Title: ICA1 (Islet cell autoantigen 1), Homo sapiens

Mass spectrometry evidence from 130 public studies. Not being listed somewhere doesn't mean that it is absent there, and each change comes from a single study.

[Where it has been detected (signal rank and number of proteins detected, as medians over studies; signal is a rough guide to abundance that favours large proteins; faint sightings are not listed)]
* prefrontal cortex | rank 1400 of 8500 (1 study)
* iPSC-derived dopaminergic neurons | rank 1900 of 8800 (1 study)
* LNCaP AI cells | rank 1800 of 6700 (1 study)
* urothelial cells (Homo sapiens with BK polyomavirus) | rank 2000 of 7500 (1 study)
* urothelial cells | rank 2100 of 7500 (1 study)
* white matter | rank 2100 of 6900 (1 study)
* renal proximal tubular epithelial cells | rank 2600 of 7500 (1 study)
* sperm | rank 2100 of 5000 (4 studies, 1400 to 2700)
* cerebral cortex | rank 2300 of 5600 (3 studies, 2100 to 4600)
* renal proximal tubular epithelial cells (Homo sapiens with BK polyomavirus) | rank 2600 of 7500 (1 study)
* middle temporal gyrus | rank 1800 of 3200 (1 study)
* sensorimotor cortex | rank 1800 of 3200 (1 study)
* hippocampus | rank 2200 of 4700 (2 studies, 2000 to 2400)
* CA1 region of hippocampus | rank 2300 of 5300 (1 study)
* temporal cortex | rank 2300 of 4800 (2 studies, 2200 to 2400)
* patient-derived tumoroids | rank 2800 of 6600 (1 study)
* transplanted colon organoids | rank 2400 of 4700 (1 study)
* NB1 cells | rank 3200 of 8300 (2 studies, 1300 to 5100)
* perirhinal cortex | rank 2500 of 4900 (1 study)
* embryoid bodies | rank 3600 of 9500 (1 study)
* right atrium | rank 2700 of 5200 (2 studies, 2400 to 3100)
* pancreatic islets | rank 2900 of 5800 (2 studies, 2400 to 3400)
* Calu-3 cells (Homo sapiens with Severe acute respiratory syndrome coronavirus 2) | rank 3400 of 7500 (2 studies, 2200 to 4600)
* MDA-MB-468 cells | rank 3700 of 8800 (2 studies, 2900 to 4500)
* prostate cancer organoids | rank 3300 of 7100 (1 study)
* LS180 cells | rank 4100 of 11000 (1 study)
* colorectal tumor | rank 4000 of 10000 (1 study)
* hippocampal graft (Homo sapiens with Mus musculus) | rank 3500 of 7600 (1 study)
* MFM223 and MDA-MB-231 cells | rank 3400 of 6900 (1 study)
* neutrophils | rank 2900 of 5000 (1 study)
* SK-N-BE(2) cells | rank 3300 of 6600 (2 studies, 2800 to 3900)
* exocrine pancreas parenchyma | rank 3200 of 5900 (1 study)
* SK-N-BE(2) cells (Homo sapiens with Human alphaherpesvirus 3) | rank 3100 of 5600 (1 study)
* colon organoids | rank 3600 of 7500 (1 study)
* left ventricle | rank 3300 of 6200 (3 studies, 3200 to 3800)
* iPSC-derived cortical neurons | rank 2900 of 4600 (1 study)
* 22Rv1 cells | rank 3300 of 6000 (3 studies, 3100 to 4500)
* breast tumor | rank 3500 of 6700 (1 study)
* JJN-3 cells | rank 3900 of 8400 (1 study)
* luminal progenitor cells | rank 3300 of 5800 (1 study)
* left atrium | rank 3100 of 5300 (1 study)
* DAOY cells | rank 3600 of 7000 (1 study)
* entorhinal cortex | rank 3000 of 4800 (1 study)
* HT-29 cells | rank 4200 of 9100 (3 studies, 2700 to 4600)
* MAST109 cells | rank 4100 of 8700 (1 study)
* NCI-H1568 cells | rank 3700 of 7200 (1 study)
* TT cells | rank 4000 of 8100 (1 study)
* colon goblet cells | rank 3600 of 6800 (1 study)
* VCaP cells | rank 3800 of 7100 (1 study)
* SH-SY5Y cells | rank 4000 of 8000 (10 studies, middle half 3700 to 4500)
* pancreatic tumor | rank 4100 of 8200 (2 studies, 3800 to 4500)
* BT-474 cells | rank 3600 of 6100 (3 studies, 2900 to 4900)
* SNU-C5 cells (Homo sapiens with Escherichia coli) | rank 4400 of 9100 (1 study)
* exocrine pancreas | rank 3800 of 6700 (1 study)
* pancreatic neuroendocrine neoplasm | rank 3900 of 7000 (1 study)
* iPSC-derived cardiac cells | rank 3900 of 6800 (1 study)
* SNU-C5 cells | rank 4300 of 8000 (1 study)
* OE33 cells | rank 3500 of 5500 (1 study)
* BE(2)-C cells | rank 4100 of 7400 (1 study)
* HPAC cells | rank 3800 of 6100 (1 study)
* induced neurons | rank 4500 of 8700 (2 studies, 4200 to 4800)
* pancreatic stroma | rank 3600 of 5300 (1 study)
* Mast97 cells | rank 4600 of 8700 (1 study)
* MCF-7 cells | rank 4500 of 7800 (9 studies, middle half 3500 to 5100)
* MDA-MB-231 cells | rank 3900 of 5900 (1 study)
* MCF7 and T47D cells | rank 4400 of 7400 (1 study)
* cardiac organoids | rank 4100 of 6600 (1 study)
* tumor | rank 4000 of 6200 (1 study)
* kidney tubular epithelial cells | rank 5000 of 9200 (1 study)
* LNCaP cells | rank 4200 of 6600 (3 studies, 2600 to 4800)
* MM.1S cells | rank 4800 of 8300 (1 study)
* colorectal cancer organoids | rank 4100 of 6200 (1 study)
* T47D cells | rank 4200 of 6400 (2 studies, 4000 to 4500)
* LS174T cells | rank 4200 of 6000 (1 study)
* induced pluripotent stem cells | rank 4900 of 8000 (4 studies, 4200 to 5400)
* lung | rank 5500 of 9800 (2 studies, 4600 to 6400)
* K562 cells | rank 4900 of 7600 (4 studies, 4300 to 5200)
* mammary xenograft tumor (Homo sapiens with Mus musculus) | rank 5100 of 8300 (1 study)
* SW480 cells | rank 4900 of 7400 (2 studies, 4700 to 5000)
* SW620 cells | rank 4800 of 7300 (2 studies, 4200 to 5500)
* NCI-H660 cells | rank 5500 of 9500 (1 study)
* COR-L24 cells | rank 5200 of 8500 (1 study)
* PC-3 cells | rank 5400 of 9000 (1 study)
* prostate cancer cells | rank 5700 of 9600 (1 study)
* THP-1 macrophages | rank 5000 of 7100 (1 study)
* THP-1 macrophages (Homo sapiens with Vaccinia virus) | rank 5000 of 7200 (1 study)
* Huh7 cells | rank 6200 of 11000 (1 study)
* embryonic stem cells | rank 5000 of 7200 (1 study)
* placenta barrier model | rank 5000 of 7200 (1 study)
* KCNR cells | rank 5500 of 8700 (1 study)
* NCI-H929 cells | rank 5600 of 8500 (1 study)
* DLD-1 cells | rank 6100 of 9300 (2 studies, 5600 to 6500)
* HCT116 cells | rank 6000 of 9000 (3 studies, 5200 to 6300)
* A375 cells | rank 6300 of 9000 (1 study)
* 1321N1 cells | rank 7100 of 11000 (1 study)
* HEK293 cells | rank 7100 of 11000 (1 study)

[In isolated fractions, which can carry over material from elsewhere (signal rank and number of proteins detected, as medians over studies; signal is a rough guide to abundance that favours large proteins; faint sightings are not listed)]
* metastatic melanoma tissue, extracellular vesicles | rank 1300 of 6000 (1 study)
* cerebral cortex, synaptoneurosomes | rank 1300 of 5400 (1 study)

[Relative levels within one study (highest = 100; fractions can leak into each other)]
* prostate cancer cell lines 100, stomach cancer cell lines 47, large intestine cancer cell lines 41, lung cancer cell lines 35, down to upper aerodigestive tract cancer cell lines 11
* SK-BR-3 cells 100, LCC2 cells 86, MCF7 cells 79, HCC1187 cells 69, down to HCC1569 cells 34
* HCC1419 cells 100, T47D cells 98, MCF7 cells 86, HCC1143 cells 53, down to MDA-MB-157 cells 37
* MDA-MB-453 cells 100, SUM185PE cells 96, MDA-MB-468 cells 78, HCC2157 cells 46, down to BT-549 cells 22
* HT-29 cells 100, induced pluripotent stem cells 70, RKO cells 12
* TT cells 100, COR-L24 cells 50, SU.86.86 cells 8
* MCF7 cells 100, K562 cells 37, NCI-H2030 cells 23, Jurkat cells 21, down to SK-MEL-147 cells 16

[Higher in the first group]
* human 22Rv1 prostate cancer cells vs human RWPE-1 benign prostate epithelial cells; 22Rv1 prostate cancer cells vs benign RWPE-1 cells, both in MEM: 3.1x (n=3)
* human Calu-3 cells; SARS-CoV-2 infection (24 h) vs mock: 1.4x (n=3)
* extracellular vesicles isolated from the interstitium of human colon tissue; colon tumour vs non-tumour mucosa: 1.8x (n=10)
* human hiPSC-derived Ngn2-induced neurons vs human hiPSCs; Ngn2-induced neurons (18 days) vs hiPSCs: 2.5x (n=2)
* human iPSC-derived cells carrying doxycycline-inducible NGN2, cultured feeder-free; day 7 of neuronal induction vs undifferentiated iPSCs: 3.2x (n=3)
* human iPSC-derived cells carrying doxycycline-inducible NGN2, cultured feeder-free; day 14 of neuronal induction vs undifferentiated iPSCs: 4.2x (n=3)
* human induced pluripotent stem cells 201B7 vs human dermal fibroblasts HDF1388 in culture; iPSC 201B7 vs parental dermal fibroblasts: quantified only in iPSC (n=3)
* human KOLF2.1J iPSCs differentiated into neurons in culture; day 21 of neuronal differentiation vs undifferentiated iPSCs: 2x (n=5)
* human KOLF2.1J iPSCs differentiated into neurons in culture; day 28 of neuronal differentiation vs undifferentiated iPSCs: 1.9x (n=5)
* human LNCaP prostate cancer cells vs human RWPE-1 benign prostate epithelial cells; LNCaP prostate cancer cells vs benign RWPE-1 cells, both in MEM: 4.5x (n=3)
* human LNCaP cells grown in charcoal-stripped serum medium; 10 nM R1881 vs ethanol vehicle: 1.6x (n=3)
* human MCF7 breast cancer cells; long-term estrogen-deprived (LTED) vs parental, both serum-starved and unstimulated: 2.4x (n=3)
* human MCF7 breast cancer cells; long-term estrogen-deprived (LTED) cells in their own estrogen-free medium vs parental cells in normal medium: 2.9x (n=3)
* human MCF7 breast cancer cells; tamoxifen-resistant (TAMR) cells with 4-hydroxytamoxifen vs parental cells in normal medium: 1.6x (n=3)
* human MCF7 breast cancer cells; long-term estrogen deprivation vs parental regular medium: 3.5x (n=3)
* human MDA-MB-231 breast cancer cells; palbociclib (7 days) vs DMSO, in serum-containing medium: 1.4x (n=2)
* human SH-SY5Y neuroblastoma cells; differentiated vs undifferentiated, wild type: 4.5x (n=3)
* human SH-SY5Y neuroblastoma cells; differentiation for 10 days vs undifferentiated, wild type: 1.9x (n=3)
* human naive pluripotent stem cells differentiated in 2D culture toward trophectoderm; 2% DMSO vs N2B27 medium without DMSO: 1.8x

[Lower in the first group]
* embryoid bodies differentiated from human hi12 iPSCs vs human hi12 induced pluripotent stem cells; embryoid bodies vs iPSCs: 4x (n=3)
* laser-microdissected epithelial cells from human fallopian tube lesions and high-grade serous carcinoma; invasive carcinoma vs FOXJ1-negative epithelium: 2.1x (n=6)
* frontal cortex tissue homogenates from human donors; cerebral amyloid angiopathy vs non-demented controls (Braak 0-3): quantified only in Control (n=5)
* H9 human embryonic stem cells differentiating into induced neurons by NGN2 induction; day 2 vs day 0 of neuronal differentiation: 1.7x (n=2)
* H9 human embryonic stem cells differentiating into induced neurons by NGN2 induction; day 4 vs day 0 of neuronal differentiation: 2x (n=2)
* H9 human embryonic stem cells differentiating into induced neurons by NGN2 induction; day 6 vs day 0 of neuronal differentiation: 2.4x (n=2)
* H9 human embryonic stem cells differentiating into induced neurons by NGN2 induction; day 8 vs day 0 of neuronal differentiation: 2.1x (n=2); this study has 2 more such comparisons
* human induced pluripotent stem cells differentiated into keratinocytes in culture; passage 0 vs day 17 of differentiation: 1.6x (n=5)
* human KOLF2.1J iPSCs differentiated into neurons in culture; day 3 of neuronal differentiation vs undifferentiated iPSCs: 3.7x (n=5)
* human KOLF2.1J iPSCs differentiated into neurons in culture; day 7 of neuronal differentiation vs undifferentiated iPSCs: 1.7x (n=5)
* human NGN3-inducible iPSC-derived neurons (NGN3m line) differentiated in culture; day 1 vs day 0 of doxycycline-induced NGN3 differentiation: quantified only in Day 0 (n=3)
* human NGN3-inducible iPSC-derived neurons (NGN3m line) differentiated in culture; day 3 vs day 0 of doxycycline-induced NGN3 differentiation: quantified only in Day 0 (n=3)
* human NGN3-inducible iPSC-derived neurons (NGN3m line) differentiated in culture; day 5 vs day 0 of doxycycline-induced NGN3 differentiation: quantified only in Day 0 (n=3)
* lysosomes isolated by Lyso-IP from human K562 CRISPRi cells (total lysosomal extract); ATP6V1E1 knockdown vs non-targeting control: 1.6x (n=3)
* early-stage non-small cell lung cancer tumours; squamous cell carcinoma vs adenocarcinoma: 1.7x (n=32)
* human OPM2 multiple myeloma cells; 3 nM carfilzomib (16 h) vs DMSO: 2.2x (n=3)
* human PaTu-8902 pancreatic cancer cells; 500 nM brequinar (7 days) vs DMSO: 1.3x (n=3)
* human PaTu-8902 pancreatic cancer cells; 5 uM brequinar (7 days) vs DMSO: 1.4x (n=3)
* human PaTu-8988T pancreatic cancer cells; 5 uM brequinar (24 h) vs DMSO: 1.3x (n=3)
* human SH-SY5Y neuroblastoma cells; retinoic acid then retinoic acid plus TPA in 10% FBS for 6 days vs undifferentiated: 1.6x (n=3)
* human SW620 colorectal adenocarcinoma cells vs human SW480 colorectal adenocarcinoma cells; SW620 vs SW480 cells: 1.5x (n=3)
* laser-microdissected grey matter of temporal cortex from human post-mortem brain; semantic dementia vs non-demented controls: 1.7x (n=22)

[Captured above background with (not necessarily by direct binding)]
* APEX2 proximity-labelling streptavidin pull-downs from human HEK293 Flp-In T-REx cells; APEX2-ULK1 vs APEX2 alone, both with non-targeting siRNA: quantified only in APEX2-ULK1, control siRNA (n=3)

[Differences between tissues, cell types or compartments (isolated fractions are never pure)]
* extracellular vesicles isolated by density gradient from postmortem brain tissue of individuals with Alzheimer's disease; density fraction 4 (endo-lysosomal-enriched EVs) vs fraction 1 (plasma membrane-enriched EVs): 3x higher (n=8)
* Homo sapiens; HT-29 cells vs iPSCs: 1.4x higher (n=3)
* Homo sapiens; RKO cells vs iPSCs: 5.9x lower (n=3)